== Proteins of white-stage pupal heads of the jewel wasp Nasonia vitripennis (rows 1–356 of 1782) ==

Heads were collected from male Nasonia vitripennis at the white pupal (nymph) stage, the earliest stage of metamorphosis before pigmentation, and pooled from many wasps. At this point adult tissues such as flight and head muscles are still forming. Proteins were counted by the number of spectra matched to each.

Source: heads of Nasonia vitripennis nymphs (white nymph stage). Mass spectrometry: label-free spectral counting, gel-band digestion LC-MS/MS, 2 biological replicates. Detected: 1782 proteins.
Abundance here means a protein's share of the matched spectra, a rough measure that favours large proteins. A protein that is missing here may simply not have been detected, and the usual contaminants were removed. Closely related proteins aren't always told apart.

1. 100120378 (Apolipophorins)	42000 ppm
2. 100118565 (Uncharacterized protein)	25000 ppm
3. A0A7M7IX93 (Uncharacterized protein)	24000 ppm
4. A0A7M7G7I0 (Tr-type G domain-containing protein)	14000 ppm
5. A0A7M7QCZ5 (Tubulin beta chain)	11000 ppm
6. A0A7M7Q3P4 (Uncharacterized protein)	9900 ppm
7. A0A7M7G0T6 (Uncharacterized protein)	9400 ppm
8. 100114226 (Elongation factor 1-alpha)	9200 ppm
9. A0A7M7GKI1 (Heat shock protein 83)	9100 ppm
10. A0A7M7IMA8 (Uncharacterized protein)	9000 ppm
11. 100114493 (Heat shock 70 kDa protein cognate 4)	8100 ppm
12. A0A7M7PXX6 (Uncharacterized protein)	7300 ppm
13. 100119612 (Tubulin alpha chain)	7000 ppm
14. A0A7M7PYH3 (Myosin heavy chain, non-muscle)	6600 ppm
15. A0A7M7TCF4 (Uncharacterized protein)	6400 ppm
16. 100114526 (Beta-ureidopropionase)	6300 ppm
17. 100116889 (Actin)	6300 ppm
18. A0A7M7G6V3 (vesicle-fusing ATPase)	5300 ppm
19. 100117484 (Bleomycin hydrolase)	5100 ppm
20. A0A7M7H6T8 (Staphylococcal nuclease domain-containing protein 1)	5100 ppm
21. 100121753 (Protein disulfide-isomerase)	4800 ppm
22. A0A7M7H1M7 (Serpin domain-containing protein)	4600 ppm
23. 100118253 (Fructose-bisphosphate aldolase)	4600 ppm
24. A0A7M7Q3N3 (Enolase-phosphatase E1)	4300 ppm
25. A0A7M7T9R4 (Inosine-5'-monophosphate dehydrogenase)	4300 ppm
26. A0A7M7QZQ8 (arginine kinase)	4100 ppm
27. 100120866 (Delta-aminolevulinic acid dehydratase)	4100 ppm
28. 100114610 (Peptidase S1 domain-containing protein)	4100 ppm
29. A0A7M7QVI7 (RRM domain-containing protein)	3900 ppm
30. A0A7M7T829 (E1 ubiquitin-activating enzyme)	3900 ppm
31. A0A7M7H8Q3 (97 kDa heat shock protein)	3800 ppm
32. 100113520 (Beta-ureidopropionase)	3800 ppm
33. A0A7M7GAJ9 (Isocitrate dehydrogenase)	3700 ppm
34. 100115215 (transketolase)	3700 ppm
35. 100114717 (Clathrin heavy chain)	3600 ppm
36. A0A7M7IPM5 (Spectrin alpha chain)	3500 ppm
37. A0A7M7QEG5 (Moesin/ezrin/radixin homolog 1)	3400 ppm
38. 100119651 (ATP-citrate synthase)	3100 ppm
39. 100118170 (Glyceraldehyde-3-phosphate dehydrogenase)	3100 ppm
40. 100116055 (Eukaryotic translation initiation factor 3 subunit A)	3000 ppm
41. A0A7M7QMC3 (Kazal-like domain-containing protein)	3000 ppm
42. A0A7M7Q204 (Eukaryotic initiation factor 4A)	2900 ppm
43. A0A7M7HDJ2 (Failed axon connections)	2900 ppm
44. A0A7M7QWC3 (Aldehyde dehydrogenase domain-containing protein)	2900 ppm
45. A0A7M7TAC9 (Cytoplasmic aconitate hydratase)	2800 ppm
46. A0A7M6UMW5 (T-complex protein 1 subunit gamma)	2700 ppm
47. 100114031 (Heat shock protein 60)	2700 ppm
48. 100117644 (Dipeptidyl peptidase 3)	2700 ppm
49. 100116524 (Bifunctional purine biosynthesis protein ATIC)	2600 ppm
50. A0A7M7T9U9 (C-1-tetrahydrofolate synthase, cytoplasmic)	2600 ppm
51. A0A7M6UCQ1 (T-complex protein 1 subunit eta)	2600 ppm
52. 100113726 (Polyadenylate-binding protein)	2500 ppm
53. 100114066 (14-3-3 protein epsilon)	2500 ppm
54. A0A7M7HF12 (60S ribosomal protein L3)	2500 ppm
55. 100114585 (Large ribosomal subunit protein uL4 C-terminal domain-containing protein)	2400 ppm
56. A0A7M7LNN9 (T-complex protein 1 subunit beta)	2400 ppm
57. A0A7M7HCK2 (Peptidase M20 dimerisation domain-containing protein)	2400 ppm
58. 100121447 (Fatty acid synthase)	2400 ppm
59. 100115898 (T-complex protein 1 subunit epsilon)	2300 ppm
60. A0A7M7QRP9 (glutamate synthase (NADH))	2300 ppm
61. 100114225 (40S ribosomal protein S3)	2300 ppm
62. A0A7M7QF20 (Eukaryotic translation initiation factor 3 subunit C)	2300 ppm
63. 100116313 (T-complex protein 1 subunit theta)	2300 ppm
64. 100116604 (Actin)	2300 ppm
65. A0A7M7QKG8 (Chitin-binding type-2 domain-containing protein)	2300 ppm
66. A0A7M7QGL2 (Alanine--tRNA ligase)	2300 ppm
67. A0A7M7QK87 (Spectrin beta chain)	2300 ppm
68. A0A7M7G3M4 (Trifunctional purine biosynthetic protein adenosine-3)	2300 ppm
69. A0A7M7G183 (Protein disulfide-isomerase)	2300 ppm
70. A0A7M7G204 (Pyruvate kinase)	2300 ppm
71. 103316711 (Elongation factor 1-gamma)	2300 ppm
72. A0A7M7QV66 (Phosphoribosylformylglycinamidine synthase)	2200 ppm
73. 100121377 (26S proteasome non-ATPase regulatory subunit 2)	2200 ppm
74. 100114164 (Heat shock protein 83)	2200 ppm
75. A0A7M7QTE0 (Enolase)	2200 ppm
76. A0A7M7QM96 (14-3-3 protein zeta)	2200 ppm
77. 100115577 (T-complex protein 1 subunit alpha)	2200 ppm
78. A0A7M7GF85 (Trifunctional enzyme subunit alpha, mitochondrial)	2200 ppm
79. A0A7M7QFY7 (Bifunctional glutamate/proline--tRNA ligase)	2200 ppm
80. 100116823 (Tyrosinase copper-binding domain-containing protein)	2200 ppm
81. A0A7M7G8C3 (PPM-type phosphatase domain-containing protein)	2100 ppm
82. 100115751 (Small ribosomal subunit protein eS1)	2100 ppm
83. A0A7M7M2T3 (Cytosol aminopeptidase domain-containing protein)	2100 ppm
84. A0A7M7GDS8 (Alpha-mannosidase)	2100 ppm
85. 100119701 (Stress-induced-phosphoprotein 1)	2100 ppm
86. 100122740 (Chitin-binding type-2 domain-containing protein)	2100 ppm
87. 100120312 (Fatty acid-binding protein, muscle)	2100 ppm
88. A0A7M6UVA9 (NADP-dependent oxidoreductase domain-containing protein)	2100 ppm
89. 100115365 (Ubiquitin-ribosomal protein eS31 fusion protein)	2000 ppm
90. A0A7M7Q803 (Malate dehydrogenase)	2000 ppm
91. A0A7M7QMN1 (Transferrin)	2000 ppm
92. A0A7M7LL53 (Heat shock 70 kDa protein cognate 5)	2000 ppm
93. 100114083 (Peptidyl-prolyl cis-trans isomerase)	2000 ppm
94. 100122357 (Tripeptidyl-peptidase 2)	2000 ppm
95. 100117752 (Small ribosomal subunit protein RACK1)	2000 ppm
96. 100122105 (PurE domain-containing protein)	2000 ppm
97. A0A7M6UVP5 (60S ribosomal protein L7a)	1900 ppm
98. A0A7M7QCG1 (Catalase)	1900 ppm
99. 100118805 (T-complex protein 1 subunit delta)	1900 ppm
100. 100116729 (thioredoxin-dependent peroxiredoxin)	1900 ppm
101. A0A7M7GB40 (Large ribosomal subunit protein uL18)	1800 ppm
102. A0A7M7G789 (TATA-binding protein interacting (TIP20) domain-containing protein)	1800 ppm
103. 100116924 (T-complex protein 1 subunit zeta)	1800 ppm
104. A0A7M7GG78 (Malic enzyme)	1800 ppm
105. A0A7M6UV94 (Adenosylhomocysteinase)	1800 ppm
106. A0A7M7H2Y9 (Methanethiol oxidase)	1800 ppm
107. A0A7M7QYH7 (Kinesin-like protein)	1800 ppm
108. 100113749 (RNA helicase)	1800 ppm
109. 100114985 (26S proteasome non-ATPase regulatory subunit 1)	1800 ppm
110. A0A7M7IW42 (Aconitate hydratase, mitochondrial)	1700 ppm
111. 100113566 (Annexin)	1700 ppm
112. 100116297 (D-3-phosphoglycerate dehydrogenase)	1700 ppm
113. 100113672 (ADF-H domain-containing protein)	1700 ppm
114. 100116455 (Rab proteins geranylgeranyltransferase component A)	1700 ppm
115. A0A7M7LML8 (Phosphoglycerate kinase)	1700 ppm
116. A0A7M7J988 (Heat shock protein 83)	1700 ppm
117. A0A7M6UG08 (Eukaryotic translation initiation factor 4 gamma 3-like)	1700 ppm
118. 100114529 (Fructose-1,6-bisphosphatase isozyme 2)	1700 ppm
119. 100117812 (Alpha-1,4 glucan phosphorylase)	1700 ppm
120. 100121865 (m7GpppX diphosphatase)	1600 ppm
121. A0A7M7H4I0 (Lethal giant larvae homologue 2 domain-containing protein)	1600 ppm
122. A0A7M7QQH8 (Dynein heavy chain, cytoplasmic)	1600 ppm
123. 100121100 (H(+)-transporting two-sector ATPase)	1600 ppm
124. A0A7M7QHC3 (Chitinase)	1600 ppm
125. 100115189 (Glucose-6-phosphate isomerase)	1600 ppm
126. 100115802 (40S ribosomal protein S4)	1600 ppm
127. 100122272 (Large ribosomal subunit protein uL30)	1600 ppm
128. A0A7M7TC76 (BAT2 N-terminal domain-containing protein)	1600 ppm
129. A0A7M7GFR3 (Nucleoside diphosphate kinase)	1600 ppm
130. A0A7M7QSJ6 (GMP synthase (glutamine-hydrolyzing))	1500 ppm
131. A0A7M7QDF5 (Adenylyl cyclase-associated protein)	1500 ppm
132. 100115516 (Pyruvate carboxylase)	1500 ppm
133. 100123216 (Glycine--tRNA ligase)	1500 ppm
134. 100116902 (Small ribosomal subunit protein uS2)	1500 ppm
135. A0A7M6UFL2 (Lipocalin/cytosolic fatty-acid binding domain-containing protein)	1500 ppm
136. A0A7M7Q2W4 (Rab GDP dissociation inhibitor)	1500 ppm
137. 100120006 (Trehalose-6-phosphate synthase)	1500 ppm
138. 100116342 (60S ribosomal protein L13)	1500 ppm
139. A0A7M7M1N1 (type I protein arginine methyltransferase)	1500 ppm
140. K7IM66 (Eukaryotic translation initiation factor 3 subunit D)	1400 ppm
141. A0A7M7R5H6 (Probable methylmalonate-semialdehyde/malonate-semialdehyde dehydrogenase [acylating], mitochondrial)	1400 ppm
142. 100120144 (Presequence protease, mitochondrial)	1400 ppm
143. A0A7M7LQ93 (Calponin-homology (CH) domain-containing protein)	1400 ppm
144. A0A7M7GFP2 (Eukaryotic translation initiation factor 3 subunit B)	1400 ppm
145. 100122689 (Ubiquitin carboxyl-terminal hydrolase)	1400 ppm
146. A0A7M7T9S9 (Glutamine synthetase)	1400 ppm
147. A0A7M7PXV1 (Actin-interacting protein 1)	1400 ppm
148. A0A7M7GD48 (Upstream activation factor subunit spp27)	1400 ppm
149. 100118725 (UDP-N-acetylglucosamine diphosphorylase)	1300 ppm
150. 107980959 (G domain-containing protein)	1300 ppm
151. 100115937 (Uncharacterized protein)	1300 ppm
152. 100115470 (glutathione transferase)	1300 ppm
153. 100118050 (Large ribosomal subunit protein uL2)	1300 ppm
154. A0A7M7TAR9 (E3 ubiquitin-protein ligase TRIP12)	1300 ppm
155. 100115790 (Small ribosomal subunit protein uS5)	1300 ppm
156. A0A7M7QIR2 (Tyrosine--tRNA ligase)	1300 ppm
157. A0A7M6UCS4 (Glycine N-methyltransferase)	1300 ppm
158. A0A7M6UFJ1 (ATP synthase subunit beta)	1300 ppm
159. 100115526 (Phosphoenolpyruvate carboxykinase)	1300 ppm
160. A0A7M7H7T6 (Glycerol-3-phosphate dehydrogenase)	1300 ppm
161. A0A7M7QQM6 (adenosine kinase)	1300 ppm
162. 100119520 (RNA helicase)	1300 ppm
163. A0A7M6URH4 (Glucosidase II subunit alpha)	1300 ppm
164. A0A7M7H8T3 (Coatomer subunit alpha)	1300 ppm
165. 100123602 (glutamate dehydrogenase)	1300 ppm
166. 100114055 (PCI domain-containing protein)	1300 ppm
167. 100114873 (26S proteasome regulatory subunit 8)	1300 ppm
168. A0A7M7G4M0 (Moesin/ezrin/radixin homolog 1)	1300 ppm
169. 100123346 (CUB domain-containing protein)	1300 ppm
170. A0A7M7T664 (Coatomer subunit beta')	1300 ppm
171. 100121281 (Agenet-like domain-containing protein)	1300 ppm
172. 100120933 (Chitin-binding type-2 domain-containing protein)	1300 ppm
173. 100115465 (Small ribosomal subunit protein uS4)	1300 ppm
174. 100113567 (Protein disulfide-isomerase A6 homolog)	1300 ppm
175. 100114471 (CLIP domain-containing serine protease)	1200 ppm
176. A0A7M6UF35 (Chitin-binding type-2 domain-containing protein)	1200 ppm
177. A0A7M7QRU6 (DZF domain-containing protein)	1200 ppm
178. 100115023 (AAA+ ATPase domain-containing protein)	1200 ppm
179. A0A7M7QEB8 (Rasputin)	1200 ppm
180. OBP18 (Putative odorant binding protein 18)	1200 ppm
181. 100120455 (Fascin-like domain-containing protein)	1200 ppm
182. A0A7M7QDL0 (Alpha-actinin, sarcomeric)	1200 ppm
183. 100114081 (Coatomer subunit beta)	1200 ppm
184. A0A7M7QCE3 (HMG box domain-containing protein)	1200 ppm
185. 100118087 (40S ribosomal protein S6)	1200 ppm
186. A0A7M7H442 (Hypoxia up-regulated protein 1)	1200 ppm
187. 100113655 (26S proteasome regulatory subunit 7)	1200 ppm
188. A0A7M7LJU2 (Uncharacterized protein)	1200 ppm
189. A0A7M7QNF4 (Serine protease K12H4.7)	1200 ppm
190. A0A7M6UVA2 (Serine hydroxymethyltransferase)	1200 ppm
191. A0A7M7LKT4 (Uncharacterized protein)	1200 ppm
192. A0A7M7LJ07 (Multifunctional fusion protein)	1200 ppm
193. 100114241 (Dihydropteridine reductase)	1200 ppm
194. 100120768 (RRM domain-containing protein)	1100 ppm
195. A0A7M7H6E2 (Membrane metallo-endopeptidase-like 1)	1100 ppm
196. 100117468 (Protein phosphatase PP2A regulatory subunit A)	1100 ppm
197. A0A7M7H8Z0 (Cuticlin-1)	1100 ppm
198. 100119291 (Malate dehydrogenase)	1100 ppm
199. 100114169 (Peptidase A1 domain-containing protein)	1100 ppm
200. 100114314 (TOG domain-containing protein)	1100 ppm
201. A0A7M7LJG5 (AAA+ ATPase domain-containing protein)	1100 ppm
202. A0A7M7QG82 (Vacuolar proton pump subunit B)	1100 ppm
203. 100113768 (Exportin-1)	1100 ppm
204. A0A7M7HFP2 (threonine--tRNA ligase)	1100 ppm
205. 100117671 (AAA+ ATPase domain-containing protein)	1100 ppm
206. A0A7M6UNP1 (Calreticulin)	1100 ppm
207. 100680414 (Small ribosomal subunit protein uS9)	1100 ppm
208. A0A7M7QWL5 (Large ribosomal subunit protein eL6)	1100 ppm
209. 100114786 (Protein transport protein SEC23)	1100 ppm
210. 100117276 (Elongation factor 1-delta)	1100 ppm
211. 100114394 (serine--tRNA ligase)	1100 ppm
212. 100117715 (40S ribosomal protein S8)	1100 ppm
213. A0A7M7G9D0 (Leukotriene A(4) hydrolase)	1100 ppm
214. A0A7M7PXV6 (Coatomer subunit gamma)	1100 ppm
215. A0A7M7Q978 (Peptidase M24 domain-containing protein)	1100 ppm
216. A0A7M7QLK7 (fumarate hydratase)	1100 ppm
217. 100115429 (Large ribosomal subunit protein uL1)	1100 ppm
218. A0A7M7GAN4 (Eukaryotic peptide chain release factor GTP-binding subunit)	1100 ppm
219. 100115255 (Chitin-binding type-2 domain-containing protein)	1100 ppm
220. A0A7M7QLC9 (Vinculin)	1100 ppm
221. 100119686 (Large ribosomal subunit protein uL23 N-terminal domain-containing protein)	1100 ppm
222. 100115297 (26S proteasome regulatory subunit 6B)	1100 ppm
223. 100122586 (UTP--glucose-1-phosphate uridylyltransferase)	1100 ppm
224. 100114108 (Medium-chain specific acyl-CoA dehydrogenase, mitochondrial)	1000 ppm
225. A0A7M7M662 (DAD domain-containing protein)	1000 ppm
226. A0A7M7GA21 (RNA helicase)	1000 ppm
227. A0A7M7H8G4 (Aminopeptidase)	1000 ppm
228. 100115368 (W2 domain-containing protein)	1000 ppm
229. A0A7M7T6M4 (Apolipophorins)	1000 ppm
230. 100118763 (ATP synthase subunit alpha)	1000 ppm
231. 100116032 (NADP-dependent oxidoreductase domain-containing protein)	1000 ppm
232. 100119724 (Aldehyde dehydrogenase domain-containing protein)	1000 ppm
233. 100117945 (Asparagine--tRNA ligase, cytoplasmic)	1000 ppm
234. 100121050 (La protein homolog)	1000 ppm
235. 100117021 (Plectin/eS10 N-terminal domain-containing protein)	1000 ppm
236. 100115837 (GH18 domain-containing protein)	1000 ppm
237. A0A7M7TBN8 (Large ribosomal subunit protein uL6)	1000 ppm
238. 100122206 (Ribosomal protein L19)	990 ppm
239. A0A7M7PYG9 (Probable enoyl-CoA hydratase, mitochondrial)	990 ppm
240. A0A7M7G4Q6 (dihydropyrimidinase)	990 ppm
241. A0A7M7QEI5 (AAA+ ATPase domain-containing protein)	990 ppm
242. A0A7M7GIP1 (Peptidyl-prolyl cis-trans isomerase)	980 ppm
243. 100121482 (Cytosolic purine 5'-nucleotidase)	980 ppm
244. 100118785 (Uncharacterized protein)	980 ppm
245. 100115436 (Glucosamine-6-phosphate isomerase)	980 ppm
246. 100120189 (Large ribosomal subunit protein uL16)	980 ppm
247. 100117500 (60S ribosomal protein L18a)	970 ppm
248. A0A7M7QRV0 (Class II aldolase/adducin N-terminal domain-containing protein)	960 ppm
249. 100119412 (Uncharacterized protein)	960 ppm
250. 100114669 (Eukaryotic translation initiation factor 3 subunit M)	960 ppm
251. 100115111 (PCI domain-containing protein)	960 ppm
252. A0A7M7IR85 (Ubiquitin carboxyl-terminal hydrolase)	960 ppm
253. A0A7M7QLH7 (CSD domain-containing protein)	960 ppm
254. 100113651 (Annexin)	960 ppm
255. A0A7M7LRS6 (Coronin)	930 ppm
256. 100114285 (60S acidic ribosomal protein P0)	930 ppm
257. A0A7M7QBR5 (BRO1 domain-containing protein)	930 ppm
258. A0A7M7TCR3 (Aminopeptidase)	930 ppm
259. A0A7M7H9A6 (Plastin-2)	920 ppm
260. 100124133 (Adenylosuccinate lyase)	920 ppm
261. A0A7M7QHV4 (Serpin domain-containing protein)	910 ppm
262. A0A7M7QW33 (LIM zinc-binding domain-containing protein)	910 ppm
263. 100113518 (Small ribosomal subunit protein uS17)	910 ppm
264. A0A7M6UV03 (PCI domain-containing protein)	910 ppm
265. A0A7M7LS78 (Obg-like ATPase 1)	910 ppm
266. A0A7M7GDC0 (thioredoxin-disulfide reductase (NADPH))	910 ppm
267. A0A7M7LVC7 (Hyaluronan/mRNA-binding protein domain-containing protein)	900 ppm
268. 100118531 (Uncharacterized protein)	900 ppm
269. 100114220 (Eukaryotic translation initiation factor 3 subunit L)	900 ppm
270. 100116665 (Protein transport protein Sec24C)	900 ppm
271. 100115316 (Cystathionine beta-synthase)	890 ppm
272. 100122197 (Ferritin)	890 ppm
273. A0A7M7QEV7 (Cathepsin L)	890 ppm
274. 100115831 (Uncharacterized protein)	890 ppm
275. 100119193 (RRM domain-containing protein)	890 ppm
276. A0A7M7QU47 (Acetyl-CoA hydrolase)	880 ppm
277. 100114423 (Uncharacterized protein)	880 ppm
278. A0A7M7GIR2 (C2H2-type domain-containing protein)	880 ppm
279. A0A7M7G925 (UDP-glucose:glycoprotein glucosyltransferase)	880 ppm
280. A0A7M7IP25 (Uncharacterized protein)	880 ppm
281. 100118132 (SHSP domain-containing protein)	880 ppm
282. A0A7M7QU27 (2-oxoglutarate dehydrogenase complex component E1)	870 ppm
283. A0A7M7LJ58 (TAR DNA-binding protein 43)	870 ppm
284. 100119107 (Protein RCC2 homolog)	870 ppm
285. A0A7M7H3I1 (Uncharacterized protein)	870 ppm
286. 100114116 (GTP-binding nuclear protein)	870 ppm
287. 100116194 (Microtubule-associated protein RP/EB family member 1)	870 ppm
288. A0A7M7Q8H9 (Fibronectin type-III domain-containing protein)	860 ppm
289. A0A7M7QIP1 (Protein Skeletor)	860 ppm
290. A0A7M7QJF5 (dynamin GTPase)	860 ppm
291. 100117450 (Phosphoglucomutase-2)	860 ppm
292. A0A7M7HEC3 (Cuticle protein 6)	850 ppm
293. A0A7M7LLY6 (Prolyl endopeptidase)	850 ppm
294. 100114772 (40S ribosomal protein S7)	850 ppm
295. 100118206 (Large ribosomal subunit protein uL22)	850 ppm
296. A0A7M7G7H4 (Vitellogenin domain-containing protein)	850 ppm
297. A0A7M7TCY2 (AP complex subunit beta)	850 ppm
298. A0A7M7Q6R8 (N-alpha-acetyltransferase 15, NatA auxiliary subunit)	840 ppm
299. 100118637 (Proteasome subunit alpha type)	840 ppm
300. 100116992 (glutathione transferase)	840 ppm
301. 100124231 (ATP-binding cassette sub-family E member 1)	830 ppm
302. A0A7M7QYZ1 (Annexin)	830 ppm
303. A0A7M7R1E1 (ribose-phosphate diphosphokinase)	830 ppm
304. 100121273 (Elongation factor Tu)	820 ppm
305. 100114064 (Triosephosphate isomerase)	820 ppm
306. 100119627 (Eukaryotic translation initiation factor 2 subunit 1)	810 ppm
307. 100123062 (Exportin-2)	810 ppm
308. 100115136 (Xaa-Pro aminopeptidase ApepP)	800 ppm
309. 100116270 (Tubulin alpha chain)	800 ppm
310. A0A7M7Q160 (Dynamin)	800 ppm
311. A0A7M7H3N0 (PBZ-type domain-containing protein)	790 ppm
312. 100118578 (Methionine--tRNA ligase, cytoplasmic)	790 ppm
313. A0A7M7G5K5 (Short/branched chain specific acyl-CoA dehydrogenase, mitochondrial)	790 ppm
314. 100123987 (protein-synthesizing GTPase)	790 ppm
315. A0A7M7HAT1 (Protein transport protein Sec31A)	780 ppm
316. A0A7M7H6Y7 (Serpin domain-containing protein)	780 ppm
317. A0A7M6W5M5 (NADP-dependent oxidoreductase domain-containing protein)	780 ppm
318. A0A7M7QJM0 (Small ribosomal subunit protein uS13)	780 ppm
319. A0A7M7Q3E8 (Sorbitol dehydrogenase)	780 ppm
320. 100113728 (40S ribosomal protein S19a)	770 ppm
321. A0A7M6UDT2 (Uncharacterized protein)	770 ppm
322. A0A7M7PZ17 (Nucleoprotein TPR)	770 ppm
323. 100116091 (Bee-milk protein)	770 ppm
324. 100118463 (1,4-alpha-glucan branching enzyme)	770 ppm
325. 100116625 (Uncharacterized protein)	770 ppm
326. A0A7M7G9J5 (Coatomer subunit delta)	760 ppm
327. A0A7M7T8T3 (Uncharacterized protein)	760 ppm
328. A0A7M7H4H3 (Serpin domain-containing protein)	760 ppm
329. 100113493 (Regucalcin)	760 ppm
330. 100118195 (Proteasome subunit alpha type)	760 ppm
331. 100122638 (Uncharacterized protein)	760 ppm
332. A0A7M7Q4Q7 (Ankyrin-2-like)	750 ppm
333. 100118263 (Large ribosomal subunit protein uL13)	750 ppm
334. 100119535 (KOW domain-containing protein)	750 ppm
335. 100117084 (Uncharacterized protein)	740 ppm
336. A0A7M7QHZ9 (Uncharacterized protein)	740 ppm
337. 100114151 (CCHC-type domain-containing protein)	740 ppm
338. A0A7M7QIR9 (RRM domain-containing protein)	740 ppm
339. A0A7M7QJJ6 (K Homology domain-containing protein)	730 ppm
340. 100117535 (Methionine aminopeptidase 2)	730 ppm
341. 100116064 (phosphoserine transaminase)	720 ppm
342. 100114592 (Small ribosomal subunit protein uS7 domain-containing protein)	720 ppm
343. A0A7M7G3C1 (Apolipophorin-III)	720 ppm
344. 100123675 (RRM domain-containing protein)	720 ppm
345. A0A7M7M288 (Valine--tRNA ligase)	710 ppm
346. 100117559 (Phosphoacetylglucosamine mutase)	710 ppm
347. 100114842 (Phenoloxidase-activating factor 2)	710 ppm
348. 100114193 (Transcription factor BTF3)	710 ppm
349. 100116946 (Superoxide dismutase)	710 ppm
350. 100124235 (phosphoglucomutase (alpha-D-glucose-1,6-bisphosphate-dependent))	710 ppm
351. A0A7M7R3C6 (RRM domain-containing protein)	710 ppm
352. 100114247 (Lysine--tRNA ligase)	700 ppm
353. A0A7M7G106 (Mucin-5AC)	700 ppm
354. A0A7M7G3F1 (Dihydrolipoyl dehydrogenase)	690 ppm
355. A0A7M7QBU2 (Citrate synthase)	690 ppm
356. 100119862 (Uncharacterized protein)	690 ppm

Apolipophorin, the hemolymph lipid carrier, leads the list, alongside several uncharacterized proteins, tubulins, elongation factor 1-alpha and heat shock proteins. Adult-type muscle proteins are not among the most abundant at this early stage. Pupal heads contain hemolymph and fat body, which contribute circulating and storage proteins.